Proteins in abundant-protein-depleted blood plasma from pregnant women at term [1-199 of 2199]

Blood plasma was taken from healthy pregnant women just before a planned Caesarean section. The most abundant plasma proteins, such as albumin and immunoglobulins, were removed by immunodepletion, and the remaining proteins were digested. The peptides were separated by isoelectric focusing and then analysed by LC-MS/MS. This fractionation is meant to reach lower-abundance proteins, including ones that leak into the blood from tissues such as the placenta.

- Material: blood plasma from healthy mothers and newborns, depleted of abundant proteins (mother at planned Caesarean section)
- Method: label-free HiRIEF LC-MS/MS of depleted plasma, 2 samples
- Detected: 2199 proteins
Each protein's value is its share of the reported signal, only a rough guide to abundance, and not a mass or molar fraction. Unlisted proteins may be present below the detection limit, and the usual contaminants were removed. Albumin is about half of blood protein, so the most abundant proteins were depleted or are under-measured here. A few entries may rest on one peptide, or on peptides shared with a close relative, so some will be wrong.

{"symbol": "APOB", "protein": "Apolipoprotein B-100", "share (%)": 1.5}
{"symbol": "CFH", "protein": "Complement factor H", "share (%)": 1.3}
{"symbol": "GC", "protein": "Vitamin D-binding protein", "share (%)": 1.1}
{"symbol": "PZP", "protein": "Pregnancy zone protein", "share (%)": 1.1}
{"symbol": "C3", "protein": "Complement C3", "share (%)": 0.98}
{"symbol": "FGB", "protein": "Fibrinogen beta chain", "share (%)": 0.93}
{"symbol": "C5", "protein": "Complement C5", "share (%)": 0.93}
{"symbol": "SERPINF2", "protein": "Alpha-2-antiplasmin", "share (%)": 0.9}
{"symbol": "SERPIND1", "protein": "Heparin cofactor 2", "share (%)": 0.9}
{"symbol": "VTN", "protein": "Vitronectin", "share (%)": 0.88}
{"symbol": "HPX", "protein": "Hemopexin", "share (%)": 0.84}
{"symbol": "APOH", "protein": "Beta-2-glycoprotein 1", "share (%)": 0.84}
{"symbol": "AZGP1", "protein": "Zinc-alpha-2-glycoprotein", "share (%)": 0.83}
{"symbol": "PLG", "protein": "Plasminogen", "share (%)": 0.82}
{"symbol": "A2M", "protein": "Alpha-2-macroglobulin", "share (%)": 0.79}
{"symbol": "C9", "protein": "Complement component C9", "share (%)": 0.79}
{"symbol": "APOA4", "protein": "Apolipoprotein A-IV", "share (%)": 0.79}
{"symbol": "SERPINA3", "protein": "Alpha-1-antichymotrypsin", "share (%)": 0.78}
{"symbol": "SERPINC1", "protein": "Antithrombin-III", "share (%)": 0.72}
{"symbol": "TF", "protein": "Serotransferrin", "share (%)": 0.71}
{"symbol": "APCS", "protein": "Serum amyloid P-component", "share (%)": 0.7}
{"symbol": "SERPINA6", "protein": "Corticosteroid-binding globulin", "share (%)": 0.7}
{"symbol": "F2", "protein": "Prothrombin", "share (%)": 0.69}
{"symbol": "CP", "protein": "Ceruloplasmin", "share (%)": 0.68}
{"symbol": "FGA", "protein": "fibrinogen alpha chain", "share (%)": 0.67}
{"symbol": "FCGBP", "protein": "IgGFc-binding protein", "share (%)": 0.65}
{"symbol": "CLU", "protein": "Clusterin", "share (%)": 0.62}
{"symbol": "C6", "protein": "Complement component C6", "share (%)": 0.62}
{"symbol": "ITIH3", "protein": "Inter-alpha-trypsin inhibitor heavy chain H3", "share (%)": 0.62}
{"symbol": "C1RL", "protein": "Complement C1r subcomponent-like protein", "share (%)": 0.61}
{"symbol": "C8G", "protein": "complement component 8, gamma polypeptide", "share (%)": 0.6}
{"symbol": "C7", "protein": "Complement component C7", "share (%)": 0.59}
{"symbol": "F12", "protein": "Coagulation factor XII", "share (%)": 0.59}
{"symbol": "C8A", "protein": "Complement component C8 alpha chain", "share (%)": 0.58}
{"symbol": "HABP2", "protein": "Factor VII-activating protease", "share (%)": 0.56}
{"symbol": "AFM", "protein": "Afamin", "share (%)": 0.56}
{"symbol": "SERPINA1", "protein": "Alpha-1-antitrypsin", "share (%)": 0.56}
{"symbol": "AGT", "protein": "Angiotensinogen", "share (%)": 0.56}
{"symbol": "TGFBI", "protein": "Transforming growth factor-beta-induced protein ig-h3", "share (%)": 0.54}
{"symbol": "IGFALS", "protein": "Insulin-like growth factor-binding protein complex acid labile subunit", "share (%)": 0.52}
{"symbol": "SERPINF1", "protein": "Pigment epithelium-derived factor", "share (%)": 0.52}
{"symbol": "AHSG", "protein": "Alpha-2-HS-glycoprotein", "share (%)": 0.52}
{"symbol": "ITIH1", "protein": "Inter-alpha-trypsin inhibitor heavy chain H1", "share (%)": 0.51}
{"symbol": "APOE", "protein": "Apolipoprotein E", "share (%)": 0.49}
{"symbol": "CPB2", "protein": "Carboxypeptidase B2", "share (%)": 0.49}
{"symbol": "FBN1", "protein": "Fibrillin-1", "share (%)": 0.48}
{"symbol": "C8B", "protein": "complement component 8, beta polypeptide", "share (%)": 0.48}
{"symbol": "SVEP1", "protein": "Sushi, von Willebrand factor type A, EGF and pentraxin domain-containing protein 1", "share (%)": 0.48}
{"symbol": "CNDP1", "protein": "Beta-Ala-His dipeptidase", "share (%)": 0.47}
{"symbol": "PON1", "protein": "Serum paraoxonase/arylesterase 1", "share (%)": 0.45}
{"symbol": "CST3", "protein": "Cystatin-C", "share (%)": 0.45}
{"symbol": "FBLN1", "protein": "fibulin 1", "share (%)": 0.44}
{"symbol": "SERPINA7", "protein": "Thyroxine-binding globulin", "share (%)": 0.44}
{"symbol": "VWF", "protein": "von Willebrand factor", "share (%)": 0.43}
{"symbol": "MST1", "protein": "macrophage stimulating 1", "share (%)": 0.43}
{"symbol": "F13B", "protein": "Coagulation factor XIII B chain", "share (%)": 0.42}
{"symbol": "AMBP", "protein": "Protein AMBP", "share (%)": 0.42}
{"symbol": "ORM1", "protein": "Alpha-1-acid glycoprotein 1", "share (%)": 0.41}
{"symbol": "C4BPA", "protein": "C4b-binding protein alpha chain", "share (%)": 0.41}
{"symbol": "CSH1", "protein": "Chorionic somatomammotropin hormone 1", "share (%)": 0.41}
{"symbol": "APOA1", "protein": "Apolipoprotein A-I", "share (%)": 0.41}
{"symbol": "DBH", "protein": "Dopamine beta-hydroxylase", "share (%)": 0.4}
{"symbol": "KLKB1", "protein": "Plasma kallikrein", "share (%)": 0.4}
{"symbol": "F13A1", "protein": "Coagulation factor XIII A chain", "share (%)": 0.4}
{"symbol": "SERPINA5", "protein": "Plasma serine protease inhibitor", "share (%)": 0.4}
{"symbol": "NUCB2", "protein": "Nucleobindin-2", "share (%)": 0.39}
{"symbol": "IGFBP3", "protein": "insulin-like growth factor binding protein 3", "share (%)": 0.39}
{"symbol": "IGKV1-33", "protein": "immunoglobulin kappa variable 1-33", "share (%)": 0.37}
{"symbol": "CPN1", "protein": "Carboxypeptidase N catalytic chain", "share (%)": 0.37}
{"symbol": "PRL", "protein": "Prolactin", "share (%)": 0.37}
{"symbol": "TNFSF12-TNFSF13", "protein": "TNFSF12-TNFSF13 readthrough", "share (%)": 0.37}
{"symbol": "PCF11", "protein": "PCF11 cleavage and polyadenylation factor subunit", "share (%)": 0.37}
{"symbol": "SHBG", "protein": "sex hormone-binding globulin", "share (%)": 0.36}
{"symbol": "GNS", "protein": "N-acetylglucosamine-6-sulfatase", "share (%)": 0.35}
{"symbol": "C1R", "protein": "complement component 1, r subcomponent", "share (%)": 0.35}
{"symbol": "PAPPA", "protein": "Pappalysin-1", "share (%)": 0.34}
{"symbol": "RBP4", "protein": "retinol binding protein 4, plasma", "share (%)": 0.34}
{"symbol": "CFI", "protein": "complement factor I", "share (%)": 0.33}
{"symbol": "THBS1", "protein": "Thrombospondin-1", "share (%)": 0.33}
{"symbol": "LGALSL", "protein": "Galectin-related protein", "share (%)": 0.33}
{"symbol": "LBP", "protein": "Lipopolysaccharide-binding protein", "share (%)": 0.33}
{"symbol": "FETUB", "protein": "Fetuin-B", "share (%)": 0.32}
{"symbol": "ENPP2", "protein": "Autotaxin", "share (%)": 0.32}
{"symbol": "GDI2", "protein": "Rab GDP dissociation inhibitor beta", "share (%)": 0.32}
{"symbol": "LPA", "protein": "Apolipoprotein(a)", "share (%)": 0.31}
{"symbol": "PHYKPL", "protein": "5-phosphohydroxy-L-lysine phospho-lyase", "share (%)": 0.31}
{"symbol": "A1BG", "protein": "Alpha-1B-glycoprotein", "share (%)": 0.31}
{"symbol": "APOC4-APOC2", "protein": "APOC4-APOC2 readthrough (NMD candidate)", "share (%)": 0.31}
{"symbol": "LAMA2", "protein": "Laminin subunit alpha-2", "share (%)": 0.3}
{"symbol": "ADH1A", "protein": "Alcohol dehydrogenase 1A", "share (%)": 0.29}
{"symbol": "IGHV3-15", "protein": "Immunoglobulin heavy variable 3-15", "share (%)": 0.29}
{"symbol": "C1QB", "protein": "complement component 1, q subcomponent, B chain", "share (%)": 0.29}
{"symbol": "PI16", "protein": "Peptidase inhibitor 16", "share (%)": 0.29}
{"symbol": "F10", "protein": "Coagulation factor X", "share (%)": 0.28}
{"symbol": "ECM1", "protein": "Extracellular matrix protein 1", "share (%)": 0.28}
{"symbol": "IGHA1", "protein": "Immunoglobulin heavy constant alpha 1", "share (%)": 0.28}
{"symbol": "VCL", "protein": "Vinculin", "share (%)": 0.28}
{"symbol": "CD5L", "protein": "CD5 antigen-like", "share (%)": 0.28}
{"symbol": "PIP4K2A", "protein": "phosphatidylinositol-5-phosphate 4-kinase, type II, alpha", "share (%)": 0.27}
{"symbol": "CD27", "protein": "CD27 antigen", "share (%)": 0.27}
{"symbol": "SERPING1", "protein": "Plasma protease C1 inhibitor", "share (%)": 0.27}
{"symbol": "LUM", "protein": "Lumican", "share (%)": 0.27}
{"symbol": "OSMR", "protein": "Oncostatin-M-specific receptor subunit beta", "share (%)": 0.27}
{"symbol": "IGLV1-47", "protein": "Immunoglobulin lambda variable 1-47", "share (%)": 0.27}
{"symbol": "GLIPR2", "protein": "Golgi-associated plant pathogenesis-related protein 1", "share (%)": 0.26}
{"symbol": "EFEMP1", "protein": "EGF-containing fibulin-like extracellular matrix protein 1", "share (%)": 0.26}
{"symbol": "CPN2", "protein": "Carboxypeptidase N subunit 2", "share (%)": 0.26}
{"symbol": "F9", "protein": "Coagulation factor IX", "share (%)": 0.26}
{"symbol": "FGL1", "protein": "Fibrinogen-like protein 1", "share (%)": 0.26}
{"symbol": "PPBP", "protein": "Platelet basic protein", "share (%)": 0.26}
{"symbol": "NID1", "protein": "Nidogen-1", "share (%)": 0.26}
{"symbol": "HRG", "protein": "Histidine-rich glycoprotein", "share (%)": 0.25}
{"symbol": "SELL", "protein": "L-selectin", "share (%)": 0.25}
{"symbol": "LCAT", "protein": "Phosphatidylcholine-sterol acyltransferase", "share (%)": 0.25}
{"symbol": "CDH5", "protein": "Cadherin-5", "share (%)": 0.25}
{"symbol": "LRG1", "protein": "Leucine-rich alpha-2-glycoprotein", "share (%)": 0.24}
{"symbol": "TTR", "protein": "Transthyretin", "share (%)": 0.23}
{"symbol": "SERPINA10", "protein": "Protein Z-dependent protease inhibitor", "share (%)": 0.23}
{"symbol": "GSN", "protein": "gelsolin", "share (%)": 0.23}
{"symbol": "TLN1", "protein": "Talin-1", "share (%)": 0.23}
{"symbol": "IGKV2D-28", "protein": "immunoglobulin kappa variable 2D-28", "share (%)": 0.23}
{"symbol": "MAN1A1", "protein": "Mannosyl-oligosaccharide 1,2-alpha-mannosidase IA", "share (%)": 0.23}
{"symbol": "CD163", "protein": "CD163 molecule", "share (%)": 0.22}
{"symbol": "GPX3", "protein": "glutathione peroxidase 3", "share (%)": 0.22}
{"symbol": "GPLD1", "protein": "Phosphatidylinositol-glycan-specific phospholipase D", "share (%)": 0.22}
{"symbol": "SIGLEC14", "protein": "Sialic acid-binding Ig-like lectin 14", "share (%)": 0.22}
{"symbol": "WDR1", "protein": "WD repeat domain 1", "share (%)": 0.22}
{"symbol": "ACAT2", "protein": "Acetyl-CoA acetyltransferase, cytosolic", "share (%)": 0.22}
{"symbol": "PIGR", "protein": "Polymeric immunoglobulin receptor", "share (%)": 0.22}
{"symbol": "HSPG2", "protein": "Basement membrane-specific heparan sulfate proteoglycan core protein", "share (%)": 0.22}
{"symbol": "ADAM12", "protein": "Disintegrin and metalloproteinase domain-containing protein 12", "share (%)": 0.22}
{"symbol": "MASP2", "protein": "Mannan-binding lectin serine protease 2", "share (%)": 0.21}
{"symbol": "SLC3A2", "protein": "Amino acid transporter heavy chain SLC3A2", "share (%)": 0.21}
{"symbol": "APOA5", "protein": "Apolipoprotein A-V", "share (%)": 0.21}
{"symbol": "VCAM1", "protein": "Vascular cell adhesion protein 1", "share (%)": 0.21}
{"symbol": "HMCN1", "protein": "Hemicentin-1", "share (%)": 0.21}
{"symbol": "YWHAE", "protein": "14-3-3 protein epsilon", "share (%)": 0.21}
{"symbol": "THBS4", "protein": "Thrombospondin-4", "share (%)": 0.21}
{"symbol": "HSP90B1", "protein": "Endoplasmin", "share (%)": 0.21}
{"symbol": "LAMB1", "protein": "Laminin subunit beta-1", "share (%)": 0.2}
{"symbol": "NEO1", "protein": "neogenin 1", "share (%)": 0.2}
{"symbol": "PRG2", "protein": "Bone marrow proteoglycan", "share (%)": 0.2}
{"symbol": "SERPINA4", "protein": "Kallistatin", "share (%)": 0.2}
{"symbol": "COL18A1", "protein": "collagen, type XVIII, alpha 1", "share (%)": 0.2}
{"symbol": "ACY1", "protein": "Aminoacylase-1", "share (%)": 0.2}
{"symbol": "BLOC1S5-TXNDC5", "protein": "BLOC1S5-TXNDC5 readthrough (NMD candidate)", "share (%)": 0.2}
{"symbol": "PRSS23", "protein": "protease, serine, 23", "share (%)": 0.19}
{"symbol": "CES1", "protein": "Liver carboxylesterase 1", "share (%)": 0.19}
{"symbol": "PROS1", "protein": "Vitamin K-dependent protein S", "share (%)": 0.19}
{"symbol": "ATP6AP2", "protein": "ATPase, H+ transporting, lysosomal accessory protein 2", "share (%)": 0.19}
{"symbol": "LRP1", "protein": "Prolow-density lipoprotein receptor-related protein 1", "share (%)": 0.19}
{"symbol": "A1BG", "protein": "alpha-1-B glycoprotein", "share (%)": 0.18}
{"symbol": "ACE", "protein": "angiotensin I converting enzyme", "share (%)": 0.18}
{"symbol": "VNN1", "protein": "Pantetheinase", "share (%)": 0.18}
{"symbol": "IGLV6-57", "protein": "Immunoglobulin lambda variable 6-57", "share (%)": 0.18}
{"symbol": "LNPEP", "protein": "Leucyl-cystinyl aminopeptidase", "share (%)": 0.18}
{"symbol": "FCN1", "protein": "Ficolin-1", "share (%)": 0.18}
{"symbol": "F5", "protein": "Coagulation factor V", "share (%)": 0.18}
{"symbol": "APOL1", "protein": "Apolipoprotein L1", "share (%)": 0.18}
{"symbol": "HAVCR2", "protein": "hepatitis A virus cellular receptor 2", "share (%)": 0.18}
{"symbol": "IGHV1-69D", "protein": "Immunoglobulin heavy variable 1-69D", "share (%)": 0.18}
{"symbol": "FCGR3A", "protein": "Low affinity immunoglobulin gamma Fc region receptor III-A", "share (%)": 0.18}
{"symbol": "HMCN2", "protein": "Hemicentin-2", "share (%)": 0.18}
{"symbol": "COMP", "protein": "cartilage oligomeric matrix protein", "share (%)": 0.18}
{"symbol": "ENSP00000410815", "protein": "Uncharacterized protein", "share (%)": 0.17}
{"symbol": "IGF2R", "protein": "Cation-independent mannose-6-phosphate receptor", "share (%)": 0.17}
{"symbol": "APOC3", "protein": "Apolipoprotein C-III", "share (%)": 0.17}
{"symbol": "CTTN", "protein": "Src substrate cortactin", "share (%)": 0.17}
{"symbol": "CD109", "protein": "CD109 antigen", "share (%)": 0.16}
{"symbol": "PSMA2", "protein": "Proteasome subunit alpha type-2", "share (%)": 0.16}
{"symbol": "S100A9", "protein": "Protein S100-A9", "share (%)": 0.16}
{"symbol": "GUSB", "protein": "Beta-glucuronidase", "share (%)": 0.16}
{"symbol": "C2", "protein": "Complement C2", "share (%)": 0.16}
{"symbol": "CTSD", "protein": "Cathepsin D", "share (%)": 0.16}
{"symbol": "NCOA6", "protein": "Nuclear receptor coactivator 6", "share (%)": 0.16}
{"symbol": "F8", "protein": "Coagulation factor VIII", "share (%)": 0.16}
{"symbol": "G6PD", "protein": "Glucose-6-phosphate 1-dehydrogenase", "share (%)": 0.16}
{"symbol": "SEMA7A", "protein": "Semaphorin-7A", "share (%)": 0.16}
{"symbol": "SELENOP", "protein": "Selenoprotein P", "share (%)": 0.16}
{"symbol": "CHGA", "protein": "Chromogranin-A", "share (%)": 0.15}
{"symbol": "APOBR", "protein": "apolipoprotein B receptor", "share (%)": 0.15}
{"symbol": "NRP1", "protein": "Neuropilin-1", "share (%)": 0.15}
{"symbol": "PCYOX1", "protein": "Prenylcysteine oxidase 1", "share (%)": 0.15}
{"symbol": "SIAE", "protein": "Sialate O-acetylesterase", "share (%)": 0.15}
{"symbol": "SRRM2", "protein": "serine/arginine repetitive matrix 2", "share (%)": 0.15}
{"symbol": "CETP", "protein": "Cholesteryl ester transfer protein", "share (%)": 0.15}
{"symbol": "GGT1", "protein": "gamma-glutamyltransferase 1", "share (%)": 0.15}
{"symbol": "ITGB2", "protein": "integrin, beta 2 (complement component 3 receptor 3 and 4 subunit)", "share (%)": 0.15}
{"symbol": "PRG4", "protein": "Proteoglycan 4", "share (%)": 0.14}
{"symbol": "CDH1", "protein": "Cadherin-1", "share (%)": 0.14}
{"symbol": "GGH", "protein": "Gamma-glutamyl hydrolase", "share (%)": 0.14}
{"symbol": "ORM2", "protein": "Alpha-1-acid glycoprotein 2", "share (%)": 0.14}
{"symbol": "APMAP", "protein": "Adipocyte plasma membrane-associated protein", "share (%)": 0.14}
{"symbol": "IGHV5-51", "protein": "Immunoglobulin heavy variable 5-51", "share (%)": 0.14}
{"symbol": "FCN3", "protein": "Ficolin-3", "share (%)": 0.14}
{"symbol": "FBLN1", "protein": "Fibulin-1", "share (%)": 0.14}
{"symbol": "BCHE", "protein": "Cholinesterase", "share (%)": 0.14}
{"symbol": "MASP1", "protein": "Mannan-binding lectin serine protease 1", "share (%)": 0.14}
{"symbol": "ADAMTSL2", "protein": "ADAMTS-like protein 2", "share (%)": 0.14}

Because the dominant plasma proteins were depleted, the top of the list is made up of the next tier of liver-derived plasma proteins: apolipoprotein B-100, complement factors, fibrinogen chains and serpins. Pregnancy zone protein ranks near the top, in line with its strong rise in late pregnancy. The placental pregnancy-specific beta-1-glycoprotein 9 is also detected, though at a much lower level.